## Felis catus HK1 hexokinase

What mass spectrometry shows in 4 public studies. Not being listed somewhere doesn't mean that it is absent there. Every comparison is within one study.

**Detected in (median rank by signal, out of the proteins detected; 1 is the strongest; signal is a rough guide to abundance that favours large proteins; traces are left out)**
• renal medulla: rank 56 of 2400 (1 study)
• brain: rank 59 of 1300 (1 study)
• renal cortex: rank 160 of 2600 (1 study)
• heart: rank 150 of 530 (1 study)
• skeletal muscle: rank 410 of 2100 (1 study)
• connective tissue: rank 710 of 1800 (1 study)